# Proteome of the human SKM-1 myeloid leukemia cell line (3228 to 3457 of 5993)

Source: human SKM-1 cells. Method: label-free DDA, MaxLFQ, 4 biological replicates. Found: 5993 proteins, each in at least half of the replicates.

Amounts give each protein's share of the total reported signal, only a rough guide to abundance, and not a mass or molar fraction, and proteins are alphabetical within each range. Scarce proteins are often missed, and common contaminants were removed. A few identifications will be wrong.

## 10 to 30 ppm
AAGAB (Alpha- and gamma-adaptin-binding protein p34) [Q6PD74]
ABHD11 (sn-1-specific diacylglycerol lipase ABHD11) [Q8NFV4]
ABR (Active breakpoint cluster region-related protein) [Q12979]
ACOT2 (Acyl-coenzyme A thioesterase 2, mitochondrial) [P49753]
ACSF3 (Malonate--CoA ligase ACSF3, mitochondrial) [Q4G176]
ADPRS (ADP-ribosylhydrolase ARH3) [Q9NX46]
AGPAT5 (1-acyl-sn-glycerol-3-phosphate acyltransferase epsilon) [Q9NUQ2]
AIFM2 (Ferroptosis suppressor protein 1) [Q9BRQ8]
ANKFY1 (Rabankyrin-5) [Q9P2R3]
ANKRD22 (Ankyrin repeat domain-containing protein 22) [Q5VYY1]
ANKRD28 (Serine/threonine-protein phosphatase 6 regulatory ankyrin repeat subunit A) [O15084]
ANPEP (Aminopeptidase N) [P15144]
AP2S1 (AP-2 complex subunit sigma) [P53680]
APIP (Methylthioribulose-1-phosphate dehydratase) [Q96GX9]
APOBEC3C (DNA dC->dU-editing enzyme APOBEC-3C) [Q9NRW3]
ARAF (Serine/threonine-protein kinase A-Raf) [P10398]
ARID1B (AT-rich interactive domain-containing protein 1B) [Q8NFD5]
ARRDC1 (Arrestin domain-containing protein 1) [Q8N5I2]
ASF1A (Histone chaperone ASF1A) [Q9Y294]
ATF1 (Cyclic AMP-dependent transcription factor ATF-1) [P18846]
ATP6AP1 (V-type proton ATPase subunit S1) [Q15904]
ATRIP (ATR-interacting protein) [Q8WXE1]
ATRX (Transcriptional regulator ATRX) [P46100]
BABAM1 (BRISC and BRCA1-A complex member 1) [Q9NWV8]
BCKDHB (2-oxoisovalerate dehydrogenase subunit beta, mitochondrial) [P21953]
BCR (Breakpoint cluster region protein) [P11274]
BLM (RecQ-like DNA helicase BLM) [P54132]
BRI3BP (BRI3-binding protein) [Q8WY22]
BST2 (Bone marrow stromal antigen 2) [Q10589]
BUB1B (Mitotic checkpoint serine/threonine-protein kinase BUB1 beta) [O60566]
BUD23 (18S rRNA (guanine-N(7))-methyltransferase) [O43709]
C8orf33 (UPF0488 protein C8orf33) [Q9H7E9]
CCS (Copper chaperone for superoxide dismutase) [O14618]
CCZ1/CCZ1B (Vacuolar fusion protein CCZ1 homolog) [P86791]
CDC27 (Cell division cycle protein 27 homolog) [P30260]
CELF1 (CUGBP Elav-like family member 1) [Q92879]
CENPV (Centromere protein V) [Q7Z7K6]
CEP43 (Centrosomal protein 43) [O95684]
CHCHD10 (Coiled-coil-helix-coiled-coil-helix domain-containing protein 10, mitochondrial) [Q8WYQ3]
CHCHD6 (MICOS complex subunit MIC25) [Q9BRQ6]
CHD3 (Chromodomain-helicase-DNA-binding protein 3) [Q12873]
CHMP2B (Charged multivesicular body protein 2b) [Q9UQN3]
CHMP6 (Charged multivesicular body protein 6) [Q96FZ7]
CIB1 (Calcium and integrin-binding protein 1) [Q99828]
CLGN (Calmegin) [O14967]
CLPTM1 (Putative lipid scramblase CLPTM1) [O96005]
COG2 (Conserved oligomeric Golgi complex subunit 2) [Q14746]
COX15 (Heme A synthase COX15) [Q7KZN9]
CSNK1D (Casein kinase I isoform delta) [P48730]
CYB5R4 (Cytochrome b5 reductase 4) [Q7L1T6]
DBT (Lipoamide acyltransferase component of branched-chain alpha-keto acid dehydrogenase complex, mitochondrial) [P11182]
DCUN1D5 (DCN1-like protein 5) [Q9BTE7]
DDX49 (Probable ATP-dependent RNA helicase DDX49) [Q9Y6V7]
DIABLO (Diablo IAP-binding mitochondrial protein) [Q9NR28]
DNAJB12 (DnaJ homolog subfamily B member 12) [Q9NXW2]
DPM3 (Dolichol-phosphate mannosyltransferase subunit 3) [Q9P2X0]
EHHADH (Peroxisomal bifunctional enzyme) [Q08426]
EHMT1 (Histone-lysine N-methyltransferase EHMT1) [Q9H9B1]
ELL (RNA polymerase II elongation factor ELL) [P55199]
ELP2 (Elongator complex protein 2) [Q6IA86]
ELP3 (Elongator complex protein 3) [Q9H9T3]
EMSY (BRCA2-interacting transcriptional repressor EMSY) [Q7Z589]
ERAL1 (GTPase Era, mitochondrial) [O75616]
EXOC8 (Exocyst complex component 8) [Q8IYI6]
FAAH (Fatty-acid amide hydrolase 1) [O00519]
FADD (FAS-associated death domain protein) [Q13158]
FOXRED1 (FAD-dependent oxidoreductase domain-containing protein 1) [Q96CU9]
FUNDC2 (FUN14 domain-containing protein 2) [Q9BWH2]
GADD45GIP1 (Large ribosomal subunit protein mL64) [Q8TAE8]
GDI1 (Rab GDP dissociation inhibitor alpha) [P31150]
GHITM (Growth hormone-inducible transmembrane protein) [Q9H3K2]
GLUL (Glutamine synthetase) [P15104]
GNAQ (Guanine nucleotide-binding protein G(q) subunit alpha) [P50148]
GRAMD4 (GRAM domain-containing protein 4) [Q6IC98]
GUK1 (Guanylate kinase) [Q16774]
HACD2 (Very-long-chain (3R)-3-hydroxyacyl-CoA dehydratase 2) [Q6Y1H2]
HDGFL3 (Hepatoma-derived growth factor-related protein 3) [Q9Y3E1]
HIBADH (3-hydroxyisobutyrate dehydrogenase, mitochondrial) [P31937]
HIP1R (Huntingtin-interacting protein 1-related protein) [O75146]
HS1BP3 (HCLS1-binding protein 3) [Q53T59]
HSDL2 (Hydroxysteroid dehydrogenase-like protein 2) [Q6YN16]
HSP90AB4P (Putative heat shock protein HSP 90-beta 4) [Q58FF6]
IAH1 (Isoamyl acetate-hydrolyzing esterase 1 homolog) [Q2TAA2]
IFI30 (Gamma-interferon-inducible lysosomal thiol reductase) [P13284]
IMP3 (U3 small nucleolar ribonucleoprotein protein IMP3) [Q9NV31]
INF2 (Inverted formin-2) [Q27J81]
INPP5B (Type II inositol 1,4,5-trisphosphate 5-phosphatase) [P32019]
ITPRIP (Inositol 1,4,5-trisphosphate receptor-interacting protein) [Q8IWB1]
KAT7 (Histone acetyltransferase KAT7) [O95251]
KAT8 (Histone acetyltransferase KAT8) [Q9H7Z6]
KCMF1 (E3 ubiquitin-protein ligase KCMF1) [Q9P0J7]
KGD4 (Alpha-ketoglutarate dehydrogenase component 4) [P82909]
KIF23 (Kinesin-like protein KIF23) [Q02241]
KNOP1 (Lysine-rich nucleolar protein 1) [Q1ED39]
LAIR1 (Leukocyte-associated immunoglobulin-like receptor 1) [Q6GTX8]
LIN7C (Protein lin-7 homolog C) [Q9NUP9]
MAPK3 (Mitogen-activated protein kinase 3) [P27361]
MARS2 (Methionine--tRNA ligase, mitochondrial) [Q96GW9]
MFN2 (Mitofusin-2) [O95140]
MGAT2 (Alpha-1,6-mannosyl-glycoprotein 2-beta-N-acetylglucosaminyltransferase) [Q10469]
MLH1 (DNA mismatch repair protein Mlh1) [P40692]
MMTAG2 (Multiple myeloma tumor-associated protein 2) [Q9BU76]
MORF4L2 (Mortality factor 4-like protein 2) [Q15014]
MPC1 (Mitochondrial pyruvate carrier 1) [Q9Y5U8]
MRPL10 (Large ribosomal subunit protein uL10m) [Q7Z7H8]
MRPL18 (Large ribosomal subunit protein uL18m) [Q9H0U6]
MRPL2 (Large ribosomal subunit protein uL2m) [Q5T653]
MRPL27 (Large ribosomal subunit protein bL27m) [Q9P0M9]
MRPL4 (Large ribosomal subunit protein uL4m) [Q9BYD3]
MRPL40 (Large ribosomal subunit protein mL40) [Q9NQ50]
MRPL58 (Large ribosomal subunit protein mL62) [Q14197]
MRPS18B (Small ribosomal subunit protein mS40) [Q9Y676]
MRPS24 (Small ribosomal subunit protein uS3m) [Q96EL2]
MRPS35 (Small ribosomal subunit protein mS35) [P82673]
MRPS6 (Small ribosomal subunit protein bS6m) [P82932]
MSI2 (RNA-binding protein Musashi homolog 2) [Q96DH6]
NDUFB3 (NADH dehydrogenase [ubiquinone] 1 beta subcomplex subunit 3) [O43676]
NDUFS4 (NADH dehydrogenase [ubiquinone] iron-sulfur protein 4, mitochondrial) [O43181]
NDUFS8 (NADH dehydrogenase [ubiquinone] iron-sulfur protein 8, mitochondrial) [O00217]
NEDD4 (E3 ubiquitin-protein ligase NEDD4) [P46934]
NFKBIB (NF-kappa-B inhibitor beta) [Q15653]
NFU1 (NFU1 iron-sulfur cluster scaffold homolog, mitochondrial) [Q9UMS0]
NMRAL1 (NmrA-like family domain-containing protein 1) [Q9HBL8]
NOA1 (Nitric oxide-associated protein 1) [Q8NC60]
NOL8 (Nucleolar protein 8) [Q76FK4]
NOP9 (Nucleolar protein 9) [Q86U38]
NPC2 (NPC intracellular cholesterol transporter 2) [P61916]
NSD3 (Histone-lysine N-methyltransferase NSD3) [Q9BZ95]
NT5C3A (Cytosolic 5'-nucleotidase 3A) [Q9H0P0]
NUDT19 (Acyl-coenzyme A diphosphatase NUDT19) [A8MXV4]
NUDT4 (Diphosphoinositol polyphosphate phosphohydrolase 2) [Q9NZJ9]
OARD1 (ADP-ribose glycohydrolase OARD1) [Q9Y530]
OTUD4 (OTU domain-containing protein 4) [Q01804]
PALM2AKAP2 (PALM2-AKAP2 fusion protein) [Q9Y2D5]
PCCA (Propionyl-CoA carboxylase alpha chain, mitochondrial) [P05165]
PCCB (Propionyl-CoA carboxylase beta chain, mitochondrial) [P05166]
PCF11 (Pre-mRNA cleavage complex 2 protein Pcf11) [O94913]
PDPR (Pyruvate dehydrogenase phosphatase regulatory subunit, mitochondrial) [Q8NCN5]
PIP5K1A (Phosphatidylinositol 4-phosphate 5-kinase type-1 alpha) [Q99755]
PITPNA (Phosphatidylinositol transfer protein alpha isoform) [Q00169]
PLD1 (Phospholipase D1) [Q13393]
POGLUT3 (Protein O-glucosyltransferase 3) [Q7Z4H8]
POLD3 (DNA polymerase delta subunit 3) [Q15054]
POLE3 (DNA polymerase epsilon subunit 3) [Q9NRF9]
POLR1E (DNA-directed RNA polymerase I subunit RPA49) [Q9GZS1]
POLR1F (DNA-directed RNA polymerase I subunit RPA43) [Q3B726]
POLR2I (DNA-directed RNA polymerase II subunit RPB9) [P36954]
POLR3A (DNA-directed RNA polymerase III subunit RPC1) [O14802]
POM121 (Nuclear envelope pore membrane protein POM 121) [Q96HA1]
PPHLN1 (Periphilin-1) [Q8NEY8]
PPME1 (Protein phosphatase methylesterase 1) [Q9Y570]
PPOX (Protoporphyrinogen oxidase) [P50336]
PPP1CC (Serine/threonine-protein phosphatase PP1-gamma catalytic subunit) [P36873]
PPP2R5A (Serine/threonine-protein phosphatase 2A 56 kDa regulatory subunit alpha isoform) [Q15172]
PRKAG1 (5'-AMP-activated protein kinase subunit gamma-1) [P54619]
PSMB5 (Proteasome subunit beta type-5) [P28074]
PSMF1 (Proteasome inhibitor PI31 subunit) [Q92530]
PTGR3 (Prostaglandin reductase 3) [Q8N4Q0]
PUDP (Pseudouridine-5'-phosphatase) [Q08623]
PURA (Transcriptional activator protein Pur-alpha) [Q00577]
QTRT2 (Queuine tRNA-ribosyltransferase accessory subunit 2) [Q9H974]
RAB18 (Ras-related protein Rab-18) [Q9NP72]
RAB4A (Ras-related protein Rab-4A) [P20338]
RAB8B (Ras-related protein Rab-8B) [Q92930]
RAB9A (Ras-related protein Rab-9A) [P51151]
RAD18 (E3 ubiquitin-protein ligase RAD18) [Q9NS91]
RALBP1 (RalA-binding protein 1) [Q15311]
RBIS (Ribosomal biogenesis factor) [Q8N0T1]
RCC1L (RCC1-like G exchanging factor-like protein) [Q96I51]
RCL1 (RNA 3'-terminal phosphate cyclase-like protein) [Q9Y2P8]
RDH14 (Retinol dehydrogenase 14) [Q9HBH5]
REXO4 (RNA exonuclease 4) [Q9GZR2]
RHOT1 (Mitochondrial Rho GTPase 1) [Q8IXI2]
RLIG1 (RNA ligase 1) [Q8N999]
RNF113A (E3 ubiquitin-protein ligase RNF113A) [O15541]
RNGTT (mRNA-capping enzyme) [O60942]
RPUSD2 (Pseudouridylate synthase RPUSD2) [Q8IZ73]
RRAGC (Ras-related GTP-binding protein C) [Q9HB90]
RREB1 (Ras-responsive element-binding protein 1) [Q92766]
SCO1 (Protein SCO1 homolog, mitochondrial) [O75880]
SDCBP (Syntenin-1) [O00560]
SDE2 (Splicing regulator SDE2) [Q6IQ49]
SEC23A (Protein transport protein Sec23A) [Q15436]
SFSWAP (Splicing factor, suppressor of white-apricot homolog) [Q12872]
SFXN4 (Sideroflexin-4) [Q6P4A7]
SLC38A10 (Solute carrier family 38 member 10) [Q9HBR0]
SLC39A7 (Zinc transporter SLC39A7) [Q92504]
SLMAP (Sarcolemmal membrane-associated protein) [Q14BN4]
SLX9 (Ribosome biogenesis protein SLX9 homolog) [Q9NSI2]
SMARCAD1 (SWI/SNF-related matrix-associated actin-dependent regulator of chromatin subfamily A containing DEAD/H box 1) [Q9H4L7]
SMC6 (Structural maintenance of chromosomes protein 6) [Q96SB8]
SMIM12 (Small integral membrane protein 12) [Q96EX1]
SPCS1 (Signal peptidase complex subunit 1) [Q9Y6A9]
SQLE (Squalene monooxygenase) [Q14534]
SRFBP1 (Serum response factor-binding protein 1) [Q8NEF9]
STK39 (STE20/SPS1-related proline-alanine-rich protein kinase) [Q9UEW8]
SYNRG (Synergin gamma) [Q9UMZ2]
TAF6 (Transcription initiation factor TFIID subunit 6) [P49848]
TBC1D23 (TBC1 domain family member 23) [Q9NUY8]
TBC1D9B (TBC1 domain family member 9B) [Q66K14]
TIMM10 (Mitochondrial import inner membrane translocase subunit Tim10) [P62072]
TIMM17B (Mitochondrial import inner membrane translocase subunit Tim17-B) [O60830]
TIMMDC1 (Complex I assembly factor TIMMDC1, mitochondrial) [Q9NPL8]
TLK2 (Serine/threonine-protein kinase tousled-like 2) [Q86UE8]
TLR2 (Toll-like receptor 2) [O60603]
TMEM205 (Transmembrane protein 205) [Q6UW68]
TMEM41B (Transmembrane protein 41B) [Q5BJD5]
TNKS1BP1 (182 kDa tankyrase-1-binding protein) [Q9C0C2]
TRAF2 (TNF receptor-associated factor 2) [Q12933]
TRIM65 (E3 ubiquitin-protein ligase TRIM65) [Q6PJ69]
TRIP4 (Activating signal cointegrator 1) [Q15650]
TRMT11 (tRNA (guanine(10)-N(2))-methyltransferase TRMT11) [Q7Z4G4]
TTC39C (Tetratricopeptide repeat protein 39C) [Q8N584]
TUBB2B (Tubulin beta-2B chain) [Q9BVA1]
TUT1 (Speckle targeted PIP5K1A-regulated poly(A) polymerase) [Q9H6E5]
UBE2V2 (Ubiquitin-conjugating enzyme E2 variant 2) [Q15819]
UBR2 (E3 ubiquitin-protein ligase UBR2) [Q8IWV8]
UPF3B (Regulator of nonsense transcripts 3B) [Q9BZI7]
URB2 (Unhealthy ribosome biogenesis protein 2 homolog) [Q14146]
URI1 (Unconventional prefoldin RPB5 interactor 1) [O94763]
USP22 (Ubiquitin carboxyl-terminal hydrolase 22) [Q9UPT9]
USP34 (Ubiquitin carboxyl-terminal hydrolase 34) [Q70CQ2]
USP36 (Ubiquitin carboxyl-terminal hydrolase 36) [Q9P275]
VARS2 (Valine--tRNA ligase, mitochondrial) [Q5ST30]
VAV3 (Guanine nucleotide exchange factor VAV3) [Q9UKW4]
WAC (WW domain-containing adapter protein with coiled-coil) [Q9BTA9]
WDFY1 (WD repeat and FYVE domain-containing protein 1) [Q8IWB7]
WDR76 (WD repeat-containing protein 76) [Q9H967]
YARS2 (Tyrosine--tRNA ligase, mitochondrial) [Q9Y2Z4]
ZMYM4 (Zinc finger MYM-type protein 4) [Q5VZL5]